PLP3B (Thioredoxin domain-containing protein PLP3B) in Arabidopsis thaliana

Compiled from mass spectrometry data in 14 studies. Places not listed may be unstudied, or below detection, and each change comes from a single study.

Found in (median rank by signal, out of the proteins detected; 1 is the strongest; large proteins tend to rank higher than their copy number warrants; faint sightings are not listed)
- cell suspension culture  rank 2300 of 4800 (1 study)
- mature pollen  rank 2200 of 3700 (1 study)
- whole plant  rank 3300 of 8500 (2 studies, 2500 to 4200)
- seedling  rank 2900 of 5000 (6 studies, 1900 to 3500)
- cultured cells  rank 2900 of 4700 (2 studies, 1700 to 4100)

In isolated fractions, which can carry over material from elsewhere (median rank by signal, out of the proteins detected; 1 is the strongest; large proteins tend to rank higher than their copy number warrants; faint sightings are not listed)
- cell suspension culture, soluble fraction  rank 1200 of 6000 (1 study)

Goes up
- imbibed (48 h) vs after-ripened seeds, monosomal fraction, in seeds of Arabidopsis thaliana accession Cvi-0: 2.1x (n=3)

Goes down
- 24 h white light vs 0 h (etiolated), in whole seedlings of Arabidopsis thaliana Col-0 grown 3 days in the dark: 1.6x (n=3)
- carbon starvation vs control with carbon, in Arabidopsis thaliana Col-0 plants: 2.7x (n=4)
- carbon starvation vs control with carbon, in atg7 knockout, in Arabidopsis thaliana plants: 1.5x (n=4)
- carbon starvation vs control with carbon, in atg8 nine-gene mutant, in Arabidopsis thaliana plants: 4.2x (n=4)